# PSMA1 (Proteasome subunit alpha type-1) in Bos taurus

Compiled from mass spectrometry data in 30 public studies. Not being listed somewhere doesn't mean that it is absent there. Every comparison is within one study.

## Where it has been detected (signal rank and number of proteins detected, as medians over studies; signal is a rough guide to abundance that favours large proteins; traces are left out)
- MDBK cells (Bos taurus with Caprine alphaherpesvirus 1)  rank 210 of 3100 (1 study)
- MDBK cells  rank 210 of 3100 (1 study)
- submandibular gland  rank 260 of 3100 (1 study)
- liver  rank 160 of 720 (1 study)
- anterior pituitary  rank 390 of 3800 (1 study)
- granulosa cells  rank 460 of 4100 (1 study)
- arcuate nucleus  rank 520 of 4300 (1 study)
- testis  rank 550 of 4400 (1 study)
- sperm  rank 370 of 1700 (3 studies, 310 to 450)
- cumulus cells  rank 420 of 2100 (1 study)
- blood serum  rank 180 of 400 (1 study)
- rumen epithelium  rank 520 of 3000 (1 study)
- myoblasts  rank 660 of 4800 (1 study)
- corpus luteum  rank 450 of 1700 (1 study)
- kidney  rank 810 of 5200 (1 study)
- longissimus thoracis muscle  rank 310 of 600 (1 study)
- skeletal muscle  rank 400 of 940 (1 study)
- rumen wall  rank 340 of 560 (1 study)
- 8-12 cell embryo  rank 650 of 1600 (1 study)
- endometrial epithelial cells  rank 730 of 1700 (1 study)
- vitreous humor  rank 630 of 1200 (1 study)
- milk somatic cells  rank 720 of 1500 (1 study)
- blastocyst  rank 940 of 2200 (2 studies, 820 to 1100)
- 4-6 cell embryo  rank 920 of 1600 (1 study)

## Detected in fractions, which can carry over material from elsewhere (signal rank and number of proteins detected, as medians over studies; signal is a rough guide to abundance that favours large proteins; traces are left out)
- fetal bovine serum, small extracellular vesicles  rank 50 of 800 (1 study)
- lens cortex, insoluble fraction  rank 130 of 1200 (1 study)
- seminal plasma, extracellular vesicles  rank 370 of 1800 (1 study)
- liver, membranes  rank 300 of 1000 (1 study)
- endometrium, decellularized extracellular matrix  rank 420 of 1900 (1 study)
- uterine fluid, extracellular vesicles  rank 400 of 1600 (2 studies, 310 to 490)
- oviduct, decellularized extracellular matrix  rank 500 of 2500 (1 study)
- ovarian medulla, decellularized extracellular matrix  rank 490 of 2200 (1 study)

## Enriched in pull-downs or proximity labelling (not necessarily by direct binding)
- anti-PA200 pull-down vs OX8 control antibody pull-down — immunoprecipitates from bovine testis — 56x (n=4)
- MCP21 (anti-alpha2) pull-down vs OX8 control antibody pull-down — immunoprecipitates from bovine testis — 300x (n=4)
- anti-alpha4s pull-down vs OX8 control antibody pull-down — immunoprecipitates from bovine testis — 110x (n=4)

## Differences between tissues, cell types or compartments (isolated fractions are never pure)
- outer cortex region 1 vs outer cortex region 2 — insoluble fraction of lens cortex fiber cells from bovine lenses — 1.7x lower (n=4)
- outer cortex region 2 vs inner cortex — insoluble fraction of lens cortex fiber cells from bovine lenses — 1.9x lower (n=4)